Chlorocebus sabaeus RPL14, Ribosomal_L14e domain-containing protein

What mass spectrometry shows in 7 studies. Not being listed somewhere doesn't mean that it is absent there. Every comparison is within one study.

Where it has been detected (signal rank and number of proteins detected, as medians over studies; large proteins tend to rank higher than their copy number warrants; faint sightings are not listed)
* COS-7 cells  #33 of 7900 (1 study)
* Vero E6 cells (Chlorocebus sabaeus with Severe acute respiratory syndrome coronavirus 2)  #220 of 2900 (6 studies, 120 to 790)
* Vero E6 cells  #490 of 5100 (2 studies, 180 to 800)